== Flagellar biosynthetis protein FliS (fliS) in Pseudomonas putida [Q88ES8] ==

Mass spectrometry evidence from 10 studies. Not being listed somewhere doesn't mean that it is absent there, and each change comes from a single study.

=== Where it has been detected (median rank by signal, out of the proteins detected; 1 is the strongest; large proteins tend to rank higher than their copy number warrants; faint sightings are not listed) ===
cultured cells: rank 1000 of 2100 (10 studies, middle half 850 to 1300)

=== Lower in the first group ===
fleQ deletion vs parent strain [engineered Pseudomonas putida KT2440 strain 2162 cells]: quantified only in parent 2162 (n=4)
isoprenol vs no isoprenol [Pseudomonas putida KT2440 strain HGL0638 cultured in M9 glucose medium]: 1.9x (n=3)
isoprenol vs no isoprenol [Pseudomonas putida KT2440 strain HGL0640 cultured in M9 glucose medium]: 2.2x (n=3)
evolved strain LSM1 vs parental strain JE3692, both in glucose minimal medium [cells of engineered Pseudomonas putida KT2440 strains]: 2.8x (n=4)
evolved strain LSM1 vs parental strain JE3692, both in high sugar mixture medium [cells of engineered Pseudomonas putida KT2440 strains]: 4.7x (n=4)
24 h vs 8 h in deepwell plates [Pseudomonas putida KT2440 engineered strain 2595]: 2.9x (n=3)
48 h vs 8 h in deepwell plates [Pseudomonas putida KT2440 engineered strain 2595]: 3.3x (n=3)
48 h vs 8 h in tubes [Pseudomonas putida KT2440 engineered strain 2595]: 6.7x (n=3)
CRISPRi of PP_0812, PP_0815 vs control strain [Pseudomonas putida KT2440 isoprenol-producing CRISPRi strains]: 7.2x (n=3)
0.2 mM NaF vs no NaF in crcB deletion [Pseudomonas putida KT2440 cells in early exponential growth]: 1.6x (n=3)
acetate vs glucose as sole carbon source [rhamnolipid-producing Pseudomonas putida JAG1 (KT2440 derivative) cells grown in M9 mineral medium]: 1.7x (n=5)